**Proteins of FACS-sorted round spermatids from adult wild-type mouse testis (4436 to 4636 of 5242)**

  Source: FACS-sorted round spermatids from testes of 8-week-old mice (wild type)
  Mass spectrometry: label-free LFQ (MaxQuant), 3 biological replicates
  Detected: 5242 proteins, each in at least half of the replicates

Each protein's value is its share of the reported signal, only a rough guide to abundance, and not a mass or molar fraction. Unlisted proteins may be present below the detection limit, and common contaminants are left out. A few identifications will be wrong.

{"Rank": 4436, "Gene": "Vps11", "Description": "Vacuolar protein sorting-associated protein 11 homolog", "Amount (ppm)": 16, "Found in": "3/3"}
{"Rank": 4437, "Gene": "Abcc12", "Description": "ATP-binding cassette sub-family C member 12", "Amount (ppm)": 16, "Found in": "3/3"}
{"Rank": 4438, "Gene": "Scarb2", "Description": "Lysosome membrane protein 2", "Amount (ppm)": 16, "Found in": "2/3"}
{"Rank": 4439, "Gene": "Trrap", "Description": "Transformation/transcription domain-associated protein", "Amount (ppm)": 16, "Found in": "3/3"}
{"Rank": 4440, "Gene": "Mpg", "Description": "DNA-3-methyladenine glycosylase", "Amount (ppm)": 16, "Found in": "3/3"}
{"Rank": 4441, "Gene": "Prkdc", "Description": "DNA-dependent protein kinase catalytic subunit", "Amount (ppm)": 16, "Found in": "3/3"}
{"Rank": 4442, "Gene": "Polr3e", "Description": "DNA-directed RNA polymerase III subunit RPC5", "Amount (ppm)": 16, "Found in": "3/3"}
{"Rank": 4443, "Gene": "Tbc1d31", "Description": "TBC1 domain family member 31", "Amount (ppm)": 16, "Found in": "3/3"}
{"Rank": 4444, "Gene": "Myo18a", "Description": "Unconventional myosin-XVIIIa", "Amount (ppm)": 16, "Found in": "3/3"}
{"Rank": 4445, "Gene": "Map2k3", "Description": "Dual specificity mitogen-activated protein kinase kinase 3", "Amount (ppm)": 16, "Found in": "2/3"}
{"Rank": 4446, "Gene": "Parn", "Description": "Poly(A)-specific ribonuclease PARN", "Amount (ppm)": 16, "Found in": "3/3"}
{"Rank": 4447, "Gene": "Flcn", "Description": "Folliculin", "Amount (ppm)": 16, "Found in": "2/3"}
{"Rank": 4448, "Gene": "Morn2", "Description": "MORN repeat-containing protein 2", "Amount (ppm)": 16, "Found in": "3/3"}
{"Rank": 4449, "Gene": "Elmo2", "Description": "Engulfment and cell motility protein 2", "Amount (ppm)": 16, "Found in": "3/3"}
{"Rank": 4450, "Gene": "Sycp1", "Description": "Synaptonemal complex protein 1", "Amount (ppm)": 16, "Found in": "3/3"}
{"Rank": 4451, "Gene": "Pls1", "Description": "Plastin-1", "Amount (ppm)": 16, "Found in": "3/3"}
{"Rank": 4452, "Gene": "Kiaa0319l", "Description": "Dyslexia-associated protein KIAA0319-like protein", "Amount (ppm)": 16, "Found in": "3/3"}
{"Rank": 4453, "Gene": "Cpd", "Description": "Carboxypeptidase D", "Amount (ppm)": 16, "Found in": "3/3"}
{"Rank": 4454, "Gene": "Ctbs", "Description": "Di-N-acetylchitobiase", "Amount (ppm)": 16, "Found in": "3/3"}
{"Rank": 4455, "Gene": "Kdsr", "Description": "3-ketodihydrosphingosine reductase", "Amount (ppm)": 16, "Found in": "3/3"}
{"Rank": 4456, "Gene": "Clk3", "Description": "Dual specificity protein kinase CLK3", "Amount (ppm)": 16, "Found in": "3/3"}
{"Rank": 4457, "Gene": "Cdc16", "Description": "Cell division cycle protein 16 homolog", "Amount (ppm)": 16, "Found in": "3/3"}
{"Rank": 4458, "Gene": "Cnbd2", "Description": "Cyclic nucleotide-binding domain-containing protein 2", "Amount (ppm)": 16, "Found in": "3/3"}
{"Rank": 4459, "Gene": "Ptpn12", "Description": "Tyrosine-protein phosphatase non-receptor type 12", "Amount (ppm)": 16, "Found in": "3/3"}
{"Rank": 4460, "Gene": "Pccb", "Description": "Propionyl-CoA carboxylase beta chain, mitochondrial", "Amount (ppm)": 16, "Found in": "3/3"}
{"Rank": 4461, "Gene": "Srbd1", "Description": "S1 RNA-binding domain-containing protein 1", "Amount (ppm)": 16, "Found in": "3/3"}
{"Rank": 4462, "Gene": "Q9CWU4", "Description": "UPF0690 protein C1orf52 homolog", "Amount (ppm)": 16, "Found in": "2/3"}
{"Rank": 4463, "Gene": "Strip1", "Description": "Striatin-interacting protein 1", "Amount (ppm)": 16, "Found in": "3/3"}
{"Rank": 4464, "Gene": "Mios", "Description": "GATOR2 complex protein MIOS", "Amount (ppm)": 15, "Found in": "3/3"}
{"Rank": 4465, "Gene": "Pald1", "Description": "Paladin", "Amount (ppm)": 15, "Found in": "3/3"}
{"Rank": 4466, "Gene": "Gpatch8", "Description": "G patch domain-containing protein 8", "Amount (ppm)": 15, "Found in": "3/3"}
{"Rank": 4467, "Gene": "Lyplal1", "Description": "Lysophospholipase-like protein 1", "Amount (ppm)": 15, "Found in": "3/3"}
{"Rank": 4468, "Gene": "Fars2", "Description": "Phenylalanine--tRNA ligase, mitochondrial", "Amount (ppm)": 15, "Found in": "3/3"}
{"Rank": 4469, "Gene": "Lpin2", "Description": "Phosphatidate phosphatase LPIN2", "Amount (ppm)": 15, "Found in": "3/3"}
{"Rank": 4470, "Gene": "Abca17", "Description": "ATP-binding cassette sub-family A member 17", "Amount (ppm)": 15, "Found in": "3/3"}
{"Rank": 4471, "Gene": "Mrpl4", "Description": "Large ribosomal subunit protein uL4m", "Amount (ppm)": 15, "Found in": "3/3"}
{"Rank": 4472, "Gene": "Slc25a33", "Description": "Solute carrier family 25 member 33", "Amount (ppm)": 15, "Found in": "3/3"}
{"Rank": 4473, "Gene": "Myo5b", "Description": "Unconventional myosin-Vb", "Amount (ppm)": 15, "Found in": "3/3"}
{"Rank": 4474, "Gene": "Csk", "Description": "Tyrosine-protein kinase CSK", "Amount (ppm)": 15, "Found in": "3/3"}
{"Rank": 4475, "Gene": "Cchcr1", "Description": "Coiled-coil alpha-helical rod protein 1", "Amount (ppm)": 15, "Found in": "3/3"}
{"Rank": 4476, "Gene": "Spint2", "Description": "Kunitz-type protease inhibitor 2", "Amount (ppm)": 15, "Found in": "3/3"}
{"Rank": 4477, "Gene": "Extl2", "Description": "Exostosin-like 2", "Amount (ppm)": 15, "Found in": "3/3"}
{"Rank": 4478, "Gene": "Isg20l2", "Description": "Interferon-stimulated 20 kDa exonuclease-like 2", "Amount (ppm)": 15, "Found in": "3/3"}
{"Rank": 4479, "Gene": "Ctsf", "Description": "Cathepsin F", "Amount (ppm)": 15, "Found in": "3/3"}
{"Rank": 4480, "Gene": "Mrpl46", "Description": "Large ribosomal subunit protein mL46", "Amount (ppm)": 15, "Found in": "3/3"}
{"Rank": 4481, "Gene": "Defb19", "Description": "Beta-defensin 19", "Amount (ppm)": 15, "Found in": "2/3"}
{"Rank": 4482, "Gene": "Sanbr", "Description": "SANT and BTB domain regulator of class switch recombination", "Amount (ppm)": 15, "Found in": "3/3"}
{"Rank": 4483, "Gene": "Dcaf11", "Description": "DDB1- and CUL4-associated factor 11", "Amount (ppm)": 15, "Found in": "3/3"}
{"Rank": 4484, "Gene": "Naalad2", "Description": "N-acetylated-alpha-linked acidic dipeptidase 2", "Amount (ppm)": 15, "Found in": "3/3"}
{"Rank": 4485, "Gene": "Nip7", "Description": "60S ribosome subunit biogenesis protein NIP7 homolog", "Amount (ppm)": 15, "Found in": "3/3"}
{"Rank": 4486, "Gene": "Rbm10", "Description": "RNA-binding protein 10", "Amount (ppm)": 15, "Found in": "3/3"}
{"Rank": 4487, "Gene": "Yars2", "Description": "Tyrosine--tRNA ligase, mitochondrial", "Amount (ppm)": 15, "Found in": "3/3"}
{"Rank": 4488, "Gene": "Nfkbib", "Description": "NF-kappa-B inhibitor beta", "Amount (ppm)": 15, "Found in": "3/3"}
{"Rank": 4489, "Gene": "Sqle", "Description": "Squalene monooxygenase", "Amount (ppm)": 15, "Found in": "3/3"}
{"Rank": 4490, "Gene": "Gabpb1", "Description": "GA-binding protein subunit beta-1", "Amount (ppm)": 15, "Found in": "3/3"}
{"Rank": 4491, "Gene": "Ifi30", "Description": "Gamma-interferon-inducible lysosomal thiol reductase", "Amount (ppm)": 15, "Found in": "3/3"}
{"Rank": 4492, "Gene": "Snx25", "Description": "Sorting nexin-25", "Amount (ppm)": 15, "Found in": "3/3"}
{"Rank": 4493, "Gene": "Zdhhc21", "Description": "Palmitoyltransferase ZDHHC21", "Amount (ppm)": 15, "Found in": "3/3"}
{"Rank": 4494, "Gene": "Nlrp4c", "Description": "NACHT, LRR and PYD domains-containing protein 4C", "Amount (ppm)": 15, "Found in": "3/3"}
{"Rank": 4495, "Gene": "Qrich2", "Description": "Glutamine-rich protein 2", "Amount (ppm)": 15, "Found in": "3/3"}
{"Rank": 4496, "Gene": "Poli", "Description": "DNA polymerase iota", "Amount (ppm)": 15, "Found in": "3/3"}
{"Rank": 4497, "Gene": "Eppin", "Description": "Eppin", "Amount (ppm)": 15, "Found in": "3/3"}
{"Rank": 4498, "Gene": "Pdzd9", "Description": "PDZ domain-containing protein 9", "Amount (ppm)": 15, "Found in": "3/3"}
{"Rank": 4499, "Gene": "Gla", "Description": "Alpha-galactosidase A", "Amount (ppm)": 15, "Found in": "3/3"}
{"Rank": 4500, "Gene": "Sfxn1", "Description": "Sideroflexin-1", "Amount (ppm)": 15, "Found in": "3/3"}
{"Rank": 4501, "Gene": "Lkaaear1", "Description": "Protein LKAAEAR1", "Amount (ppm)": 15, "Found in": "3/3"}
{"Rank": 4502, "Gene": "Ckap2", "Description": "Cytoskeleton-associated protein 2", "Amount (ppm)": 15, "Found in": "3/3"}
{"Rank": 4503, "Gene": "Amacr", "Description": "Alpha-methylacyl-CoA racemase", "Amount (ppm)": 15, "Found in": "3/3"}
{"Rank": 4504, "Gene": "Rpp40", "Description": "Ribonuclease P protein subunit p40", "Amount (ppm)": 15, "Found in": "3/3"}
{"Rank": 4505, "Gene": "Mrps17", "Description": "Small ribosomal subunit protein uS17m", "Amount (ppm)": 15, "Found in": "3/3"}
{"Rank": 4506, "Gene": "Vars2", "Description": "Valine--tRNA ligase, mitochondrial", "Amount (ppm)": 15, "Found in": "3/3"}
{"Rank": 4507, "Gene": "Fhl2", "Description": "Four and a half LIM domains protein 2", "Amount (ppm)": 15, "Found in": "3/3"}
{"Rank": 4508, "Gene": "Ggps1", "Description": "Geranylgeranyl pyrophosphate synthase", "Amount (ppm)": 15, "Found in": "3/3"}
{"Rank": 4509, "Gene": "Pqbp1", "Description": "Polyglutamine-binding protein 1", "Amount (ppm)": 15, "Found in": "3/3"}
{"Rank": 4510, "Gene": "Ric8a", "Description": "Chaperone Ric-8A", "Amount (ppm)": 15, "Found in": "3/3"}
{"Rank": 4511, "Gene": "Mrpl41", "Description": "Large ribosomal subunit protein mL41", "Amount (ppm)": 15, "Found in": "3/3"}
{"Rank": 4512, "Gene": "Cox7a2l", "Description": "Cytochrome c oxidase subunit 7A2-like, mitochondrial", "Amount (ppm)": 15, "Found in": "3/3"}
{"Rank": 4513, "Gene": "Esyt2", "Description": "Extended synaptotagmin-2", "Amount (ppm)": 15, "Found in": "3/3"}
{"Rank": 4514, "Gene": "Cd109", "Description": "CD109 antigen", "Amount (ppm)": 15, "Found in": "3/3"}
{"Rank": 4515, "Gene": "Sh3glb2", "Description": "Endophilin-B2", "Amount (ppm)": 15, "Found in": "3/3"}
{"Rank": 4516, "Gene": "Rcn3", "Description": "Reticulocalbin-3", "Amount (ppm)": 15, "Found in": "3/3"}
{"Rank": 4517, "Gene": "C2cd5", "Description": "C2 domain-containing protein 5", "Amount (ppm)": 15, "Found in": "3/3"}
{"Rank": 4518, "Gene": "Rnf214", "Description": "RING finger protein 214", "Amount (ppm)": 15, "Found in": "3/3"}
{"Rank": 4519, "Gene": "Niban1", "Description": "Protein Niban 1", "Amount (ppm)": 15, "Found in": "3/3"}
{"Rank": 4520, "Gene": "Scrn3", "Description": "Secernin-3", "Amount (ppm)": 15, "Found in": "3/3"}
{"Rank": 4521, "Gene": "Ss18", "Description": "Protein SSXT", "Amount (ppm)": 15, "Found in": "3/3"}
{"Rank": 4522, "Gene": "Ess2", "Description": "Splicing factor ESS-2 homolog", "Amount (ppm)": 15, "Found in": "3/3"}
{"Rank": 4523, "Gene": "Cwf19l2", "Description": "CWF19-like protein 2", "Amount (ppm)": 15, "Found in": "3/3"}
{"Rank": 4524, "Gene": "Ube3b", "Description": "Ubiquitin-protein ligase E3B", "Amount (ppm)": 15, "Found in": "3/3"}
{"Rank": 4525, "Gene": "Zfp91", "Description": "E3 ubiquitin-protein ligase ZFP91", "Amount (ppm)": 15, "Found in": "3/3"}
{"Rank": 4526, "Gene": "Tp53rkb", "Description": "EKC/KEOPS complex subunit Tp53rkb", "Amount (ppm)": 15, "Found in": "3/3"}
{"Rank": 4527, "Gene": "Pex1", "Description": "Peroxisomal ATPase PEX1", "Amount (ppm)": 15, "Found in": "3/3"}
{"Rank": 4528, "Gene": "Camk4", "Description": "Calcium/calmodulin-dependent protein kinase type IV", "Amount (ppm)": 15, "Found in": "3/3"}
{"Rank": 4529, "Gene": "Actl10", "Description": "Actin-like protein 10", "Amount (ppm)": 15, "Found in": "3/3"}
{"Rank": 4530, "Gene": "Cdkal1", "Description": "Threonylcarbamoyladenosine tRNA methylthiotransferase", "Amount (ppm)": 15, "Found in": "3/3"}
{"Rank": 4531, "Gene": "Tars2", "Description": "Threonine--tRNA ligase, mitochondrial", "Amount (ppm)": 14, "Found in": "3/3"}
{"Rank": 4532, "Gene": "Exoc5", "Description": "Exocyst complex component 5", "Amount (ppm)": 14, "Found in": "3/3"}
{"Rank": 4533, "Gene": "Rufy1", "Description": "RUN and FYVE domain-containing protein 1", "Amount (ppm)": 14, "Found in": "3/3"}
{"Rank": 4534, "Gene": "Senp1", "Description": "Sentrin-specific protease 1", "Amount (ppm)": 14, "Found in": "3/3"}
{"Rank": 4535, "Gene": "Mavs", "Description": "Mitochondrial antiviral-signaling protein", "Amount (ppm)": 14, "Found in": "2/3"}
{"Rank": 4536, "Gene": "Bckdha", "Description": "2-oxoisovalerate dehydrogenase subunit alpha, mitochondrial", "Amount (ppm)": 14, "Found in": "3/3"}
{"Rank": 4537, "Gene": "Get1", "Description": "Guided entry of tail-anchored proteins factor 1", "Amount (ppm)": 14, "Found in": "3/3"}
{"Rank": 4538, "Gene": "Mrps11", "Description": "Small ribosomal subunit protein uS11m", "Amount (ppm)": 14, "Found in": "2/3"}
{"Rank": 4539, "Gene": "Ggt5", "Description": "Glutathione hydrolase 5 proenzyme", "Amount (ppm)": 14, "Found in": "3/3"}
{"Rank": 4540, "Gene": "Fam178b", "Description": "Protein FAM178B", "Amount (ppm)": 14, "Found in": "2/3"}
{"Rank": 4541, "Gene": "Rbfox2", "Description": "RNA binding protein fox-1 homolog 2", "Amount (ppm)": 14, "Found in": "2/3"}
{"Rank": 4542, "Gene": "Tatdn3", "Description": "Putative deoxyribonuclease TATDN3", "Amount (ppm)": 14, "Found in": "3/3"}
{"Rank": 4543, "Gene": "Ppm1j", "Description": "Protein phosphatase 1J", "Amount (ppm)": 14, "Found in": "3/3"}
{"Rank": 4544, "Gene": "Rab35", "Description": "Ras-related protein Rab-35", "Amount (ppm)": 14, "Found in": "3/3"}
{"Rank": 4545, "Gene": "Anapc1", "Description": "Anaphase-promoting complex subunit 1", "Amount (ppm)": 14, "Found in": "3/3"}
{"Rank": 4546, "Gene": "Hectd3", "Description": "E3 ubiquitin-protein ligase HECTD3", "Amount (ppm)": 14, "Found in": "3/3"}
{"Rank": 4547, "Gene": "Ptgis", "Description": "Prostacyclin synthase", "Amount (ppm)": 14, "Found in": "3/3"}
{"Rank": 4548, "Gene": "Ribc1", "Description": "RIB43A-like with coiled-coils protein 1", "Amount (ppm)": 14, "Found in": "3/3"}
{"Rank": 4549, "Gene": "Slc27a4", "Description": "Long-chain fatty acid transport protein 4", "Amount (ppm)": 14, "Found in": "3/3"}
{"Rank": 4550, "Gene": "Iqsec1", "Description": "IQ motif and SEC7 domain-containing protein 1", "Amount (ppm)": 14, "Found in": "3/3"}
{"Rank": 4551, "Gene": "Q810N5", "Description": "Uncharacterized protein C12orf60 homolog", "Amount (ppm)": 14, "Found in": "3/3"}
{"Rank": 4552, "Gene": "Tpd52", "Description": "Tumor protein D52", "Amount (ppm)": 14, "Found in": "2/3"}
{"Rank": 4553, "Gene": "Gfm1", "Description": "Elongation factor G, mitochondrial", "Amount (ppm)": 14, "Found in": "3/3"}
{"Rank": 4554, "Gene": "Btbd9", "Description": "BTB/POZ domain-containing protein 9", "Amount (ppm)": 14, "Found in": "3/3"}
{"Rank": 4555, "Gene": "Macroh2a2", "Description": "Core histone macro-H2A.2", "Amount (ppm)": 14, "Found in": "3/3"}
{"Rank": 4556, "Gene": "Ppil6", "Description": "Probable inactive peptidyl-prolyl cis-trans isomerase-like 6", "Amount (ppm)": 14, "Found in": "3/3"}
{"Rank": 4557, "Gene": "Csnk1g2/Csnk1g3", "Description": "Casein kinase I isoform gamma-2", "Amount (ppm)": 14, "Found in": "3/3"}
{"Rank": 4558, "Gene": "Ndufaf3", "Description": "NADH dehydrogenase [ubiquinone] 1 alpha subcomplex assembly factor 3", "Amount (ppm)": 14, "Found in": "2/3"}
{"Rank": 4559, "Gene": "Mdm1", "Description": "Nuclear protein MDM1", "Amount (ppm)": 14, "Found in": "3/3"}
{"Rank": 4560, "Gene": "Cacul1", "Description": "CDK2-associated and cullin domain-containing protein 1", "Amount (ppm)": 14, "Found in": "3/3"}
{"Rank": 4561, "Gene": "Six6os1", "Description": "Protein SIX6OS1", "Amount (ppm)": 14, "Found in": "3/3"}
{"Rank": 4562, "Gene": "Folr1", "Description": "Folate receptor alpha", "Amount (ppm)": 14, "Found in": "3/3"}
{"Rank": 4563, "Gene": "Cep63", "Description": "Centrosomal protein of 63 kDa", "Amount (ppm)": 14, "Found in": "3/3"}
{"Rank": 4564, "Gene": "Stxbp3", "Description": "Syntaxin-binding protein 3", "Amount (ppm)": 14, "Found in": "3/3"}
{"Rank": 4565, "Gene": "Mier1", "Description": "Mesoderm induction early response protein 1", "Amount (ppm)": 14, "Found in": "3/3"}
{"Rank": 4566, "Gene": "Rnf34", "Description": "E3 ubiquitin-protein ligase RNF34", "Amount (ppm)": 14, "Found in": "3/3"}
{"Rank": 4567, "Gene": "Nme4", "Description": "Nucleoside diphosphate kinase, mitochondrial", "Amount (ppm)": 14, "Found in": "3/3"}
{"Rank": 4568, "Gene": "Ndufaf7", "Description": "Protein arginine methyltransferase NDUFAF7, mitochondrial", "Amount (ppm)": 14, "Found in": "3/3"}
{"Rank": 4569, "Gene": "Pex6", "Description": "Peroxisomal ATPase PEX6", "Amount (ppm)": 14, "Found in": "3/3"}
{"Rank": 4570, "Gene": "Ctnnb1", "Description": "Catenin beta-1", "Amount (ppm)": 14, "Found in": "3/3"}
{"Rank": 4571, "Gene": "Tapt1", "Description": "Transmembrane anterior posterior transformation protein 1", "Amount (ppm)": 14, "Found in": "3/3"}
{"Rank": 4572, "Gene": "Camk2d", "Description": "Calcium/calmodulin-dependent protein kinase type II subunit delta", "Amount (ppm)": 14, "Found in": "3/3"}
{"Rank": 4573, "Gene": "Anapc10", "Description": "Anaphase-promoting complex subunit 10", "Amount (ppm)": 14, "Found in": "2/3"}
{"Rank": 4574, "Gene": "Usp30", "Description": "Ubiquitin carboxyl-terminal hydrolase 30", "Amount (ppm)": 14, "Found in": "2/3"}
{"Rank": 4575, "Gene": "Mrps16", "Description": "Small ribosomal subunit protein bS16m", "Amount (ppm)": 14, "Found in": "3/3"}
{"Rank": 4576, "Gene": "Mettl13", "Description": "eEF1A lysine and N-terminal methyltransferase", "Amount (ppm)": 14, "Found in": "3/3"}
{"Rank": 4577, "Gene": "Mphosph10", "Description": "U3 small nucleolar ribonucleoprotein protein MPP10", "Amount (ppm)": 14, "Found in": "3/3"}
{"Rank": 4578, "Gene": "Uaca", "Description": "Uveal autoantigen with coiled-coil domains and ankyrin repeats", "Amount (ppm)": 14, "Found in": "3/3"}
{"Rank": 4579, "Gene": "Akr1c13", "Description": "Aldo-keto reductase family 1 member C13", "Amount (ppm)": 14, "Found in": "3/3"}
{"Rank": 4580, "Gene": "Brwd1", "Description": "Bromodomain and WD repeat-containing protein 1", "Amount (ppm)": 14, "Found in": "3/3"}
{"Rank": 4581, "Gene": "Kcnmb4", "Description": "Calcium-activated potassium channel subunit beta-4", "Amount (ppm)": 14, "Found in": "3/3"}
{"Rank": 4582, "Gene": "Mrpl47", "Description": "Large ribosomal subunit protein uL29m", "Amount (ppm)": 14, "Found in": "3/3"}
{"Rank": 4583, "Gene": "Ppp1r21", "Description": "Protein phosphatase 1 regulatory subunit 21", "Amount (ppm)": 14, "Found in": "3/3"}
{"Rank": 4584, "Gene": "Pwp1", "Description": "Periodic tryptophan protein 1 homolog", "Amount (ppm)": 14, "Found in": "3/3"}
{"Rank": 4585, "Gene": "Fastkd2", "Description": "FAST kinase domain-containing protein 2, mitochondrial", "Amount (ppm)": 14, "Found in": "3/3"}
{"Rank": 4586, "Gene": "Dusp29", "Description": "Dual specificity phosphatase 29", "Amount (ppm)": 14, "Found in": "3/3"}
{"Rank": 4587, "Gene": "E9QMW4", "Description": "Uncharacterized protein C16orf96 homolog", "Amount (ppm)": 14, "Found in": "2/3"}
{"Rank": 4588, "Gene": "Spart", "Description": "Spartin", "Amount (ppm)": 14, "Found in": "3/3"}
{"Rank": 4589, "Gene": "Stn1", "Description": "CST complex subunit STN1", "Amount (ppm)": 14, "Found in": "3/3"}
{"Rank": 4590, "Gene": "Hmmr", "Description": "Hyaluronan mediated motility receptor", "Amount (ppm)": 14, "Found in": "3/3"}
{"Rank": 4591, "Gene": "Tmem177", "Description": "Transmembrane protein 177", "Amount (ppm)": 13, "Found in": "3/3"}
{"Rank": 4592, "Gene": "Hsd17b7", "Description": "3-keto-steroid reductase/17-beta-hydroxysteroid dehydrogenase 7", "Amount (ppm)": 13, "Found in": "3/3"}
{"Rank": 4593, "Gene": "Plekhf2", "Description": "Pleckstrin homology domain-containing family F member 2", "Amount (ppm)": 13, "Found in": "3/3"}
{"Rank": 4594, "Gene": "Anapc5", "Description": "Anaphase-promoting complex subunit 5", "Amount (ppm)": 13, "Found in": "3/3"}
{"Rank": 4595, "Gene": "Mdm2", "Description": "E3 ubiquitin-protein ligase Mdm2", "Amount (ppm)": 13, "Found in": "3/3"}
{"Rank": 4596, "Gene": "Med18", "Description": "Mediator of RNA polymerase II transcription subunit 18", "Amount (ppm)": 13, "Found in": "2/3"}
{"Rank": 4597, "Gene": "Tbc1d20", "Description": "TBC1 domain family member 20", "Amount (ppm)": 13, "Found in": "3/3"}
{"Rank": 4598, "Gene": "Erc1", "Description": "ELKS/Rab6-interacting/CAST family member 1", "Amount (ppm)": 13, "Found in": "3/3"}
{"Rank": 4599, "Gene": "Katnal2", "Description": "Katanin p60 ATPase-containing subunit A-like 2", "Amount (ppm)": 13, "Found in": "3/3"}
{"Rank": 4600, "Gene": "Spmip10", "Description": "Sperm-associated microtubule inner protein 10", "Amount (ppm)": 13, "Found in": "3/3"}
{"Rank": 4601, "Gene": "Sms", "Description": "Spermine synthase", "Amount (ppm)": 13, "Found in": "3/3"}
{"Rank": 4602, "Gene": "Tor1a", "Description": "Torsin-1A", "Amount (ppm)": 13, "Found in": "3/3"}
{"Rank": 4603, "Gene": "Rusf1", "Description": "RUS family member 1", "Amount (ppm)": 13, "Found in": "3/3"}
{"Rank": 4604, "Gene": "Mrpl11", "Description": "Large ribosomal subunit protein uL11m", "Amount (ppm)": 13, "Found in": "3/3"}
{"Rank": 4605, "Gene": "Adam29", "Description": "Disintegrin and metalloproteinase domain-containing protein 29", "Amount (ppm)": 13, "Found in": "3/3"}
{"Rank": 4606, "Gene": "Epb41l5/Epb41l4b", "Description": "Band 4.1-like protein 5", "Amount (ppm)": 13, "Found in": "3/3"}
{"Rank": 4607, "Gene": "Atf2", "Description": "Cyclic AMP-dependent transcription factor ATF-2", "Amount (ppm)": 13, "Found in": "3/3"}
{"Rank": 4608, "Gene": "S100b", "Description": "Protein S100-B", "Amount (ppm)": 13, "Found in": "2/3"}
{"Rank": 4609, "Gene": "Gca", "Description": "Grancalcin", "Amount (ppm)": 13, "Found in": "2/3"}
{"Rank": 4610, "Gene": "Fbxo21", "Description": "F-box only protein 21", "Amount (ppm)": 13, "Found in": "3/3"}
{"Rank": 4611, "Gene": "Cdc42ep4", "Description": "Cdc42 effector protein 4", "Amount (ppm)": 13, "Found in": "3/3"}
{"Rank": 4612, "Gene": "Thtpa", "Description": "Thiamine-triphosphatase", "Amount (ppm)": 13, "Found in": "2/3"}
{"Rank": 4613, "Gene": "Gaa", "Description": "Lysosomal alpha-glucosidase", "Amount (ppm)": 13, "Found in": "3/3"}
{"Rank": 4614, "Gene": "Iqce", "Description": "IQ domain-containing protein E", "Amount (ppm)": 13, "Found in": "3/3"}
{"Rank": 4615, "Gene": "Cpped1", "Description": "Serine/threonine-protein phosphatase CPPED1", "Amount (ppm)": 13, "Found in": "3/3"}
{"Rank": 4616, "Gene": "Tmem9b", "Description": "Transmembrane protein 9B", "Amount (ppm)": 13, "Found in": "3/3"}
{"Rank": 4617, "Gene": "Crcp", "Description": "DNA-directed RNA polymerase III subunit RPC9", "Amount (ppm)": 13, "Found in": "2/3"}
{"Rank": 4618, "Gene": "Q9CYI0", "Description": "Protein Njmu-R1", "Amount (ppm)": 13, "Found in": "3/3"}
{"Rank": 4619, "Gene": "Tyw1", "Description": "S-adenosyl-L-methionine-dependent tRNA 4-demethylwyosine synthase TYW1", "Amount (ppm)": 13, "Found in": "3/3"}
{"Rank": 4620, "Gene": "Sars2", "Description": "Serine--tRNA ligase, mitochondrial", "Amount (ppm)": 13, "Found in": "3/3"}
{"Rank": 4621, "Gene": "Dennd4b", "Description": "DENN domain-containing protein 4B", "Amount (ppm)": 13, "Found in": "2/3"}
{"Rank": 4622, "Gene": "Stk35", "Description": "Serine/threonine-protein kinase 35", "Amount (ppm)": 13, "Found in": "3/3"}
{"Rank": 4623, "Gene": "Cyfip1", "Description": "Cytoplasmic FMR1-interacting protein 1", "Amount (ppm)": 13, "Found in": "3/3"}
{"Rank": 4624, "Gene": "Jam3", "Description": "Junctional adhesion molecule C", "Amount (ppm)": 13, "Found in": "2/3"}
{"Rank": 4625, "Gene": "Spast", "Description": "Spastin", "Amount (ppm)": 13, "Found in": "3/3"}
{"Rank": 4626, "Gene": "Fbxl20", "Description": "F-box/LRR-repeat protein 20", "Amount (ppm)": 13, "Found in": "3/3"}
{"Rank": 4627, "Gene": "Alpl", "Description": "Alkaline phosphatase, tissue-nonspecific isozyme", "Amount (ppm)": 13, "Found in": "3/3"}
{"Rank": 4628, "Gene": "Ctnna3", "Description": "Catenin alpha-3", "Amount (ppm)": 13, "Found in": "3/3"}
{"Rank": 4629, "Gene": "Ttc39a", "Description": "Tetratricopeptide repeat protein 39A", "Amount (ppm)": 13, "Found in": "3/3"}
{"Rank": 4630, "Gene": "Elp4", "Description": "Elongator complex protein 4", "Amount (ppm)": 13, "Found in": "3/3"}
{"Rank": 4631, "Gene": "Acadsb", "Description": "Short/branched chain specific acyl-CoA dehydrogenase, mitochondrial", "Amount (ppm)": 13, "Found in": "2/3"}
{"Rank": 4632, "Gene": "Fscn1", "Description": "Fascin", "Amount (ppm)": 13, "Found in": "3/3"}
{"Rank": 4633, "Gene": "Mrps24", "Description": "Small ribosomal subunit protein uS3m", "Amount (ppm)": 13, "Found in": "3/3"}
{"Rank": 4634, "Gene": "Cfap65", "Description": "Cilia- and flagella-associated protein 65", "Amount (ppm)": 13, "Found in": "3/3"}
{"Rank": 4635, "Gene": "Eif5a2", "Description": "Eukaryotic translation initiation factor 5A-2", "Amount (ppm)": 13, "Found in": "2/3"}
{"Rank": 4636, "Gene": "Gins2", "Description": "DNA replication complex GINS protein PSF2", "Amount (ppm)": 13, "Found in": "3/3"}